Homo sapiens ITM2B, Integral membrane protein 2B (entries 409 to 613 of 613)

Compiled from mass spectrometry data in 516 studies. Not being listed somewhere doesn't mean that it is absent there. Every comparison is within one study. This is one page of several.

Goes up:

human Hap1 cells; chloroquine vs untreated, both DDI2 knockout: 10x (n=2)
human HCC827 lung adenocarcinoma cells; gefitinib-resistant HCC827/GR vs parental HCC827: 6.5x (n=3)
human HCT-116 colon cancer cells; CB039 (24 h) vs DMSO: 2x (n=4)
mitochondria isolated from human HEK293 cells; MG132 vs untreated, in wild type: 2.5x (n=3)
human HEK-293 cells; ferric ammonium citrate vs vehicle: 2.8x (n=3)
human HEK293 cells; AOX expression in COX6B1 knockout vs COX6B1 knockout: 3x (n=3)
human HEK293T cells; chronic heat stress 39 °C for 1 day vs 37 °C, wild type: 1.7x (n=3)
human HEK293T cells; chronic heat stress 39 °C for 4 days vs 37 °C, wild type: 2.1x (n=3)
human HEK293T cells; chronic heat stress 39 °C for 4 days vs 37 °C, Hsp90α knockout: 1.7x (n=3)
human HEK293T cells; chronic heat stress 39 °C for 4 days vs 37 °C, Hsp90β knockout: 1.7x (n=3)
human HEK293T cells; MG132 vs DMSO in complete medium: 4x (n=4)
human HEK293T cells; MG132 vs DMSO in cysteine-free medium: 4.8x (n=4)
lysosomes purified from human HEK293T cells; LYSET knockout vs wild type: 11x (n=3)
3D spheroids of primary human hepatocytes; serum-free substitute vs fetal bovine serum at seeding, 3 weeks culture: 1.6x (n=4)
human HepG2 cells; simvastatin (25 µM, 48 h) vs vehicle control: 10x (n=3, technical repeats)
human HFFF-TERT fibroblasts; MG132 (from 2 h after infection) vs no MG132, in vaccinia virus infection at 12 h: 5.4x (n=3)
human HMC3 microglial cells; Torin2 (24 h) vs DMSO: 4.6x (n=3)
human HT-1080 fibrosarcoma cells; RSL3 vs vehicle (DMSO): 1.4x (n=3)
human hTERT RPE-1 retinal pigment epithelial cells; ionizing radiation-induced senescence vs proliferating cells: 2.3x (n=4)
human Huh7 hepatoma cells; 1 mM FAC vs untreated: 1.8x (n=4)
human Huh7 hepatoma cells; 10 mM FAC vs untreated: 3.9x (n=4)
human Huh7 hepatoma cells; 1 mM FAC with copper vs untreated: 2x (n=4)
human Huh7 hepatoma cells; 10 mM FAC with copper vs untreated: 3.4x (n=4)
H9 human embryonic stem cells differentiating into induced neurons by NGN2 induction; day 1 vs day 0 of neuronal differentiation: 2.3x (n=2)
human iPSC-derived cells carrying doxycycline-inducible NGN2, cultured feeder-free; day 14 of neuronal induction vs undifferentiated iPSCs: 1.9x (n=3)
decellularized extracellular matrix deposited by iPSC-derived cardiac fibroblasts; pro-fibrotic conditions (no bFGF, higher seeding density) vs control (bFGF): 3.1x (n=3)
human iPSC-derived cardiomyocytes; day 60 vs day 5 of maturation, wild type: 9.1x (n=3)
human iPSC-derived cardiomyocytes; day 60 vs day 5 of maturation, cTnC D65A mutant: 8x (n=3)
human iPSC-derived cortical neurons; HTT antisense oligonucleotide vs non-targeting control antisense oligonucleotide: 2.3x (n=5)
human induced pluripotent stem cells differentiated into keratinocytes in culture; passage 0 vs day 17 of differentiation: 1.7x (n=5)
human KOLF2.1J iPSCs differentiated into neurons in culture; day 21 of neuronal differentiation vs undifferentiated iPSCs: 2.3x (n=5)
human NGN3-inducible iPSC-derived neurons (NGN3m line) differentiated in culture; day 1 vs day 0 of doxycycline-induced NGN3 differentiation: 2.4x (n=3)
human Ff-I01 iPSCs differentiated into hepatocyte-like cells in 2D culture; day 11 of differentiation vs day 0 iPSCs: 3x (n=3)
human Ff-I01 iPSCs differentiated into hepatocyte-like cells in 2D culture; day 13 of differentiation vs day 0 iPSCs: 7.3x (n=3)
human Ff-I01 iPSCs differentiated into hepatocyte-like cells in 2D culture; day 17 of differentiation vs day 0 iPSCs: 2.3x (n=2)
human Ff-I01 iPSCs differentiated into hepatocyte-like cells in 2D culture; day 21 of differentiation vs day 0 iPSCs: 4.4x (n=3)
human jejunal enteroids derived from adult stem cells; basal-out suspension culture vs Matrigel culture, both in differentiation medium for 6 days: 4.1x (n=4)
human jejunal enteroids derived from adult stem cells; apical-out suspension culture vs Matrigel culture, both in differentiation medium for 6 days: 4.4x (n=4)
chronically BRAF-inhibitor adapted human K029A melanoma cells; pitavastatin (24 h) vs DMSO, in LacZ-expressing cells: 1.8x (n=3)
human K562 leukemia cells; CDS2 knockout vs control sgRNA: quantified only in K562 sgCDS2 (n=4)
lysosomes isolated by Lyso-IP from human K562 CRISPRi cells (total lysosomal extract); MYLIP knockdown vs non-targeting control: 1.4x (n=3)
lysosomes isolated by Lyso-IP from human K562 CRISPRi cells (total lysosomal extract); ATP6V1E1 knockdown vs non-targeting control: 4.6x (n=3)
immortalized human KM155C25 skeletal muscle satellite cells; differentiation day 4 (96 h) vs proliferating myoblasts (day -1): 1.4x (n=3)
liver tissue from patients with hepatocellular carcinoma; hepatocellular carcinoma tumor vs adjacent non-tumor tissue: 2x (n=124)
human MDA-MB-231 breast cancer cells; PLXNB2 siRNA knockdown vs control siRNA, both as clusters: 2.2x (n=3)
human MDA-MB-231 triple-negative breast cancer cells; cisplatin-resistant vs cisplatin-sensitive: 1.7x (n=3)
human MDA-MB-231 triple-negative breast cancer cells; cisplatin-resistant vs cisplatin-sensitive: 1.6x (n=3)
human MDA-MB-231 breast cancer cells; palbociclib (7 days) vs DMSO, in serum-containing medium: 3.7x (n=2)
human MDA-MB-231 breast cancer cells; palbociclib (7 days) vs DMSO, serum-free medium for the last 24 h: 1.9x (n=3)
human MDA-MB-231 breast cancer cells vs human MCF-10A breast epithelial cells; MDA-MB-231 triple-negative breast cancer cells vs non-tumorigenic MCF-10A cells: 9.9x (n=9)
human MDA-MB-231 triple-negative breast cancer cells; radioresistant vs parental (radiosensitive): 1.7x (n=3)
human MIA PaCa-2 pancreatic cancer cells; JPH203 plus MK-2206 vs JPH203 alone: 2.2x (n=3)
human MIA PaCa-2 pancreatic cancer cells; hydroxychloroquine vs water control: quantified only in HCQ (n=3)
human OCI-Ly18 diffuse large B cell lymphoma cells; DOT1L inhibitor plus EZH2 inhibitor vs DMSO: 1.5x (n=4)
human OCI-Ly7 diffuse large B cell lymphoma cells; EZH2 inhibitor vs DMSO: 1.9x (n=4)
human OCI-Ly8 diffuse large B cell lymphoma cells; EZH2 inhibitor vs DMSO: 1.6x (n=4)
human OCI-Ly8 diffuse large B cell lymphoma cells; DOT1L inhibitor plus EZH2 inhibitor vs DMSO: 1.8x (n=4)
human OV231 ovarian cancer cells; wheldone (1 µM, 24 h) vs DMSO: 1.8x (n=3)
human OV81.2 ovarian cancer cells; wheldone (1 µM, 24 h) vs DMSO: 2.4x (n=3)
human OVCAR3 ovarian cancer cells; wheldone (1 µM, 24 h) vs DMSO: 1.6x (n=3)
human PANC-1 pancreatic cancer cells; RMC-7977 (168 h) vs DMSO: 3x (n=3)
pancreatic cells differentiated in vitro from human embryonic stem cell line HUES8; day 59 duct-like organoids vs day 13 pancreatic progenitors: 2.3x (n=3)
human PaTu-8988T pancreatic cancer cells; 5 uM brequinar (24 h) vs DMSO: 1.6x (n=3)
human RC-K8 lymphoma cell clones; ZNF217 knockout vs wild type: 1.5x (n=4)
in vitro differentiated human SGBS adipocytes; rosiglitazone vs DMSO (4 days): 1.5x (n=4)
in vitro differentiated human SGBS adipocytes; rosiglitazone vs DMSO (8 days): 2x (n=3)
in vitro differentiated human SGBS adipocytes; 10 µM TBBPA vs DMSO (8 days): 2x (n=4)
in vitro differentiated human SGBS adipocytes; 10 µM TBBPS vs DMSO (8 days): 1.8x (n=4)
in vitro differentiated human SGBS adipocytes; 10 µM TCBPS vs DMSO (8 days): 1.6x (n=4)
retinoic acid-differentiated human SH-SY5Y neuroblastoma cells; BCH-HSP-C01 vs DMSO vehicle, in AP4B1 knockout cells: 1.9x (n=6)
human SH-SY5Y neuroblastoma cells; retinoic acid in 10% FBS for 6 days vs undifferentiated: 2.9x (n=3)
human SH-SY5Y neuroblastoma cells; retinoic acid then retinoic acid plus TPA in 10% FBS for 6 days vs undifferentiated: 2.5x (n=3)
human SH-SY5Y neuroblastoma cells; retinoic acid then retinoic acid plus TPA in 3% FBS for 6 days vs undifferentiated: 3.2x (n=3)
human SH-SY5Y neuroblastoma cells; differentiation for 10 days vs undifferentiated, wild type: 2x (n=3)
human SK-N-BE2 neuroblastoma cells expressing Cas9; MPP8 knockout vs non-targeting control: 1.6x (n=3)
human SU-DHL-6 diffuse large B cell lymphoma cells; EZH2 inhibitor vs DMSO: 1.7x (n=4)
human T24 bladder cancer cells; 300 nM violacein (24 h) vs DMSO vehicle: 2.9x (n=5)
PMA-differentiated human THP-1 macrophages vs human THP-1 cells; PMA-differentiated M0 macrophages vs undifferentiated THP-1 monocytes: 2.5x (n=3)
human TOV-112D ovarian cancer cells treated with transfection reagent; tRNALeu(TAA) transfection vs no tRNA, both with 100 nM camptothecin: 2.3x (n=3)
small extracellular vesicles from human triple-negative breast cancer cells; chloroquine vs untreated: 2.2x (n=3)
small extracellular vesicles from human triple-negative breast cancer cells; chloroquine vs untreated, both in MAP1LC3B knockout: 2.6x (n=2)
human U251 glioblastoma cells; 10 µM L41 (72 h) vs untreated: 1.8x (n=3)
human umbilical vein endothelial cells (HUVEC) cultured under flow or static conditions; laminar shear stress vs static: 2.4x (n=4)
human UM-Chor1 chordoma cells expressing Cas9; TBXT-inhibiting DARPin D4 vs control DARPin E3_5, both with non-targeting sgRNA: 2.1x (n=3)
human UM-Chor1 chordoma cells expressing Cas9; TBXT-inhibiting DARPin D4 vs control DARPin E3_5, both with IGFBP3 knockout: 1.7x (n=3)
tissue-engineered human veins; reconditioning with whole blood vs decellularized: 3.4x (n=15)

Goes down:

human 22Rv1 prostate cancer cells vs human RWPE-1 benign prostate epithelial cells; 22Rv1 prostate cancer cells vs benign RWPE-1 cells, both in MEM: 3x (n=3)
migrasomes purified from human 786-O renal carcinoma cells; ITM2B knockdown vs control: 7.8x (n=3)
human A549-ACE2 cells; SARS-CoV-2 infection (24 h) vs uninfected: 1.3x (n=2)
differentiated polarized monolayers of human ARPE-19 cells; LPS (24 h) vs untreated: 1.4x (n=3)
concentrated conditioned medium of human bone marrow-derived multipotent stromal cells cultured in serum-free medium; CHIR99021 vs untreated: 1.7x (n=4)
concentrated conditioned medium of human bone marrow-derived multipotent stromal cells cultured in serum-free medium; CHIR99021 plus IFN-gamma vs untreated: 1.8x (n=4)
brain organoids derived from human induced pluripotent stem cells; prototypic OROV BeAn infection vs mock: 5.5x (n=3)
brain organoids derived from human induced pluripotent stem cells; novel reassortant OROV infection vs mock: 4x (n=3)
surgically resected breast tissue from patients with triple-negative breast cancer; triple-negative breast tumor vs matched adjacent non-tumor tissue: 2.8x (n=9)
human Calu-3 cells; SARS-CoV-2 infection (24 h) vs mock: 2.3x (n=3)
human cerebral organoids derived from stem cells; day 25 vs day 0 of differentiation: 1.6x (n=4)
human cerebral organoids derived from stem cells; day 43 vs day 0 of differentiation: 1.4x (n=4)
colon tissue from colorectal cancer patients; colorectal cancer tumor vs adjacent normal tissue: 1.6x (n=45)
conditioned medium of human DiFi colorectal cancer cells; 3D bioreactor vs 2D plate culture, supermeres: quantified only in Supermere 2D (n=3)
embryoid bodies differentiated from human hi12 iPSCs vs human hi12 induced pluripotent stem cells; embryoid bodies vs iPSCs: 2.4x (n=3)
embryoid bodies differentiated from human H9 embryonic stem cells vs human H9 embryonic stem cells; embryoid body differentiation vs undifferentiated stem cells: 1.3x (n=3)
embryoid bodies differentiated from human HS980 embryonic stem cells vs human HS980 embryonic stem cells; embryoid body differentiation vs undifferentiated stem cells: 1.9x (n=3)
FACS-sorted erythroid cells from in vitro differentiation of human CD34+ hematopoietic stem and progenitor cells; polychromatophilic stage vs late basophilic stage: 1.5x (n=4)
human HCT116 cells with auxin-inducible degron-tagged UPF1; auxin-induced UPF1 depletion (15 h) vs DMSO: 1.6x (n=5)
human HCT116 cells with auxin-inducible degron-tagged UPF1; auxin-induced UPF1 depletion (24 h) vs DMSO: 1.6x (n=4)
human HEK293 cells; BI03058451 (1 µM, 24 h) vs DMSO: 2x (n=3)
human HEK293 cells; cycloheximide (100 µg/ml, 24 h) vs DMSO: 2.2x (n=3)
human HEK293 cells; CC-885 (1 µM, 24 h) vs DMSO: 2.2x (n=3)
human HEK293 cells; COX6B1 knockout vs wild type: 2.4x (n=3)
human HEK293 cells; SDHA knockout vs control: 2.1x (n=3)
human HEK293 wild-type cells; hypoxia (1% O2, 1 week) vs normoxia (21% O2): 2.4x (n=3)
human HEK cells with inducible His-tagged AFG3L2; doxycycline-induced AFG3L2 E408Q vs uninduced (DMSO): 1.5x (n=5)
extracellular vesicles from human HEK-293T cells; TSPAN2 overexpression vs CD63 overexpression: 2.9x (n=3)
human HEK293T cells; DMAC1 knockout vs wild type: quantified only in wild type (n=3)
human HEK293T cells; 10-fold excess cysteine vs complete medium (24 h): 1.8x (n=4)
human HepG2 hepatoma cells; diclofenac vs DMSO vehicle: 2.6x (n=3)
human HFFF-TERT fibroblasts; vaccinia virus 8 h vs 18 h mock: 1.6x (n=3)
human HFFF-TERT fibroblasts; vaccinia virus 12 h vs 18 h mock: 2.1x (n=3)
human HFFF-TERT fibroblasts; vaccinia virus 18 h vs 18 h mock: 2.5x (n=3)
human HFFF-TERT telomerase-immortalised foreskin fibroblasts; MVA infection (18 h) vs mock-infected: 2.8x (n=2)
human HFFF-TERT telomerase-immortalised foreskin fibroblasts; MVA infection with cytosine arabinoside (18 h) vs mock-infected: 2x (n=2)
human Huh7 hepatoma cells; MERS-CoV infection (24 h) vs mock: 2.6x (n=3)
secretome (conditioned medium) of human Huh-7 cells; 5 uM alpha-amanitin (24 h) vs DMSO control: 1.6x (n=2)
human Huh7.5 hepatoma cells transduced with lentivirus; Zika virus infection vs mock, in empty-vector control cells: 18x (n=4)
proliferative early-passage human IMR90 lung fibroblasts; Inflachromene (5 days) vs untreated: 1.6x (n=3)
proliferative early-passage human IMR90 lung fibroblasts; hydrogen peroxide (2 h, lysed 24 h later) vs untreated: 1.7x (n=3)
human hiPSC-derived Ngn2-induced neurons vs human hiPSCs; Ngn2-induced neurons (18 days) vs hiPSCs: 5.5x (n=2)
H9 human embryonic stem cells differentiating into induced neurons by NGN2 induction; day 4 vs day 0 of neuronal differentiation: 1.9x (n=2)
H9 human embryonic stem cells differentiating into induced neurons by NGN2 induction; day 6 vs day 0 of neuronal differentiation: 2x (n=2)
H9 human embryonic stem cells differentiating into induced neurons by NGN2 induction; day 8 vs day 0 of neuronal differentiation: 2.4x (n=2)
H9 human embryonic stem cells differentiating into induced neurons by NGN2 induction; day 10 vs day 0 of neuronal differentiation: 2.2x (n=2)
H9 human embryonic stem cells differentiating into induced neurons by NGN2 induction; day 12 vs day 0 of neuronal differentiation: 1.9x (n=2)
human induced pluripotent stem cells 201B7 vs human dermal fibroblasts HDF1388 in culture; iPSC 201B7 vs parental dermal fibroblasts: 1.6x (n=3)
small extracellular vesicles from the supernatant of human iPSC-derived astrocytes; TNFα and IL-1β stimulation (14 days) vs unstimulated: 1.8x (n=5)
human induced pluripotent stem cells differentiated into keratinocytes in culture; day 17 of differentiation vs day 0: 1.6x (n=5)
human iPSC-derived macrophages (KOLF2 line) differentiated in culture; LPS (24 h) vs unstimulated: 1.9x (n=3)
human Ff-I01 iPSCs differentiated into hepatocyte-like cells in 2D culture; day 4 of differentiation vs day 0 iPSCs: 2.2x (n=2)
human JMSU1 bladder cancer cells; erdafitinib-resistant vs parental: 2.5x (n=3)
kidney organoids differentiated from human induced pluripotent stem cells; day 34 vs day 22 of differentiation: 3.4x (n=3)
human LNCaP prostate cancer cells vs human RWPE-1 benign prostate epithelial cells; LNCaP prostate cancer cells vs benign RWPE-1 cells, both in MEM: 6.2x (n=3)
human LNCaP cells; compound T (48 h) vs DMSO: 3.2x (n=3)
mitochondria isolated from human MCF-7 cells; hypoxia (1% O2) vs normoxia: 5.3x
mitochondria isolated from human MCF-7 cells; ruxolitinib vs untreated, both in hypoxia (1% O2): 2.8x
human MCF7 breast cancer cells; tamoxifen-resistant (TAMR) vs parental, both serum-starved and unstimulated: 1.7x (n=3)
human PaTu-8902 pancreatic cancer cells; 500 nM brequinar (7 days) vs DMSO: 1.3x (n=3)
human PaTu-8902 pancreatic cancer cells; 5 uM brequinar (7 days) vs DMSO: 2.2x (n=3)
human PC-3 prostate cancer cells; long-term zinc treatment vs untreated: 3x (n=3)
human PC3 prostate cancer cells vs human RWPE-1 benign prostate epithelial cells; PC3 prostate cancer cells vs benign RWPE-1 cells, both in MEM: 3.5x (n=3)
human RD embryonal rhabdomyosarcoma cells; STAU1 knockdown vs control: 2.3x (n=3)
human induced pluripotent stem cell-derived retinal pigment epithelium monolayers; 12 h after enzymatic dissociation vs undissociated monolayer: 1.7x (n=3)
human induced pluripotent stem cell-derived retinal pigment epithelium monolayers; 48 h after enzymatic dissociation vs undissociated monolayer: 1.8x (n=3)
human RWPE-1 benign prostate epithelial cells; KSFM vs MEM culture medium in RWPE-1 cells: 3.3x (n=3)
full-thickness skin biopsies from leg wounds of healthy older adults; 7 days after wounding vs 1 day after wounding: 1.4x (n=14)
human pluripotent stem cells differentiating into cerebral organoids; 4 days vs 0 min of differentiation: 1.6x (n=4)
human SW620 colorectal adenocarcinoma cells vs human SW480 colorectal adenocarcinoma cells; SW620 vs SW480 cells: 1.5x (n=3)
PMA-differentiated human THP-1 macrophages; MVA infection (4 h) vs mock-infected (4 h): 3.3x (n=2)
PMA-differentiated human THP-1 macrophages; MVA infection (12 h) vs mock-infected (12 h): 3.8x (n=2)
PMA-differentiated human THP-1 macrophages; MVA infection with cytosine arabinoside (12 h) vs mock-infected (12 h): 4x (n=2)
PMA-differentiated human THP-1 macrophages; M2-like polarization (IL-4 + IL-13) vs M0 macrophages: 1.6x (n=3)
human U251 glioblastoma cells under continuous temozolomide treatment; temozolomide for 6 days vs untreated: 1.6x (n=5)
culture supernatant of human U937 cells; TNF plus Smac mimetic plus IDN-6556 (3 h) vs untreated: 3.8x (n=4)
culture supernatant of human U937 cells; IDN-6556 added to TNF plus Smac mimetic (3 h): 4.2x (n=4)
culture supernatant of human U937 cells; TNF plus Smac mimetic plus IDN-6556 (7 h) vs untreated: quantified only in untreated 7h (n=4)
urine of people in living kidney transplantation; recipients 4 weeks after transplantation vs donors before transplantation: 2.1x (n=23)
urine of people in living kidney transplantation; recipients 1 year after transplantation vs donors before transplantation: 2x (n=4)

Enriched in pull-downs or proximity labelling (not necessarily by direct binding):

anti-HA pull-downs from human A549 cells expressing HA-tagged viral proteins; HA-SARS-CoV-2 ORF3 pull-down vs control pull-down: 21x (n=4)
anti-FLAG pull-downs from human BT-12 atypical teratoid rhabdoid tumor cells; 3xFLAG-AMBRA1 pull-down vs 3xFLAG alone: 3.2x (n=5)
anti-FLAG pull-downs from human BT-12 atypical teratoid rhabdoid tumor cells; 3xFLAG-AMBRA1 pull-down vs 3xFLAG alone, both with pevonedistat: 2.3x (n=5)
anti-FLAG pull-downs from human BT-16 atypical teratoid rhabdoid tumor cells; 3xFLAG-AMBRA1 pull-down vs 3xFLAG alone, both with pevonedistat: 2.8x (n=5)
neutravidin pull-downs of clicked probe-labeled proteins from human epithelial cancer cells; x-alk-TA probe with UV vs without UV: quantified only in x-alk-TA UV (n=4)
streptavidin pull-downs of BioID-labelled proteins from human Flp-In T-REx 293 cells; UXT BioID vs EGFP BioID, starvation: quantified only in UXT starved (n=3)
BirA*-FLAG bait BioID streptavidin pull-downs from human Flp-In T-REx 293 cells; Kir2.1 Δ314-315 mutant BioID vs transmembrane control BioID: quantified only in Kir2.1 mutant (n=3)
lysosome immunoprecipitations from human 293T cells expressing tagged TMEM192; TMEM192-3xHA vs TMEM192-2xFLAG IP, in parental cells: quantified only in PAR HA LysoIP (n=4)
lysosome immunoprecipitations from human 293T cells expressing tagged TMEM192; TMEM192-3xHA vs TMEM192-2xFLAG IP, in TECPR2 mutant cells: quantified only in MUT HA LysoIP (n=4)
acyl-biotin exchange pull-downs from human HEK293T cells; with hydroxylamine vs without hydroxylamine: quantified only in with hydroxylamine (n=2)
click chemistry streptavidin pull-downs (hydroxylamine eluted) from human HEK293T cells; alk-16 labelling vs DMSO, both hydroxylamine eluted: quantified only in alk-16 (n=3)
anti-FLAG pull-downs from human HEK293T cells transiently transfected with 3xFLAG-TMEM106B; wild-type FLAG-TMEM106B pull-down vs negative control: 2.2x (n=3)
anti-FLAG pull-downs from human HEK293T cells transiently transfected with 3xFLAG-TMEM106B; FLAG-TMEM106B K3A/K14A pull-down vs negative control: 2.3x (n=3)
streptavidin pull-downs of biotinylated AviTag-ubiquitin from human HEK293T cells co-expressing HA-BirA fusions; BirA-TRIM2 wild type vs BirA alone, both with proteasome inhibitor: 2.3x (n=4)
streptavidin pull-downs of biotinylated AviTag-ubiquitin from human HEK293T cells co-expressing HA-BirA fusions; BirA-TRIM2 wild type vs BirA alone, no proteasome inhibitor: 2.2x (n=2)
anti-FLAG pull-downs from human HEK293T cells co-expressing PLD3 and FICD; PLD3-FLAG pull-down vs untagged PLD3 control: quantified only in PLD3-FLAG bait (n=3)
anti-FLAG pull-downs from human Huh7 cells expressing FLAG-tagged dengue virus envelope protein; wild-type envelope pull-down vs control pull-down: 12x (n=3)
anti-FLAG pull-downs from human Huh7 cells expressing FLAG-tagged dengue virus envelope protein; E273T envelope pull-down vs control pull-down: 16x (n=3)
anti-ITM2B immunoprecipitates from post-mortem human retina; mouse anti-ITM2B pull-down vs mouse IgG control: 350x (n=3, technical repeats)
immunoprecipitates from human U2OS cells; MCL1 pull-down vs control IgG, in control siRNA cells: 4.1x (n=3)
immunoprecipitates from human U2OS cells; MCL1 pull-down vs control IgG, in HUWE1 siRNA cells: quantified only in MCL1 IP, HUWE1 knockdown (n=3)

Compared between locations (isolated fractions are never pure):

Homo sapiens cardiac progenitor cells extracellular vesicles; P1 subpopulation vs unfractionated bulk sEVs: 2.1x lower (n=4)
Homo sapiens cardiac progenitor cells extracellular vesicles; P3 subpopulation vs unfractionated bulk sEVs: 2x higher (n=4)
small extracellular vesicles from human cardiac progenitor cell cultures, SEC-separated; P1 vs P2 subpopulation: 2.7x lower (n=4)
Homo sapiens CD4+ T cells; membrane/organelle fraction vs cytosol, resting cells: 3.3x higher (n=3)
Homo sapiens cerebrospinal fluid; extracellular vesicles vs input CSF: 3x higher (n=2, technical repeats)
Homo sapiens; fibroblasts vs embryonic stem cells: 3.1x lower (n=3)
Homo sapiens; immortalized HCMEC/D3 cells vs primary HBMVEC: 1.5x lower (n=3)
Homo sapiens; hepatic stellate cells vs hepatocytes: 34x higher (n=3)
Homo sapiens; Huh-7 Lunet hepatoma cells vs HEK293 cells: quantified only in Huh-7 Lunet (n=4)
Homo sapiens; hiPS cells vs HEK293 cells, both carrying inducible KRAB-dCas9: 6.1x higher (n=3)
Homo sapiens; KURAMOCHI vs OVSAHO cells: 3x higher (n=6)
Homo sapiens; KURAMOCHI vs NIHOVCAR3 cells: 5.6x higher (n=6)
Homo sapiens; KURAMOCHI vs CAOV3 cells: 2.1x lower (n=6)
Homo sapiens; liver sinusoidal endothelial cells vs hepatocytes: 5.2x higher (n=3)
Homo sapiens; low-density vs normal-density neutrophils, both from G-CSF-treated donors: 8x lower (n=6)
extracellular vesicles from human MDA-MB-231 breast cancer cells; MoVes vs small EVs: 1.7x lower (n=3)
Homo sapiens; fibroblast-like synoviocytes vs mesenchymal stromal cells: 1.9x higher (n=5)

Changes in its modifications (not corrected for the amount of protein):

K3 GlyGly(K) remnant of ubiquitin and ISG15 conjugation (Q9Y287): lipid droplets isolated from oleic acid-treated, Mycobacterium tuberculosis-infected human THP-1 macrophages; ISG15 knockdown vs control: 1.9x higher (n=3)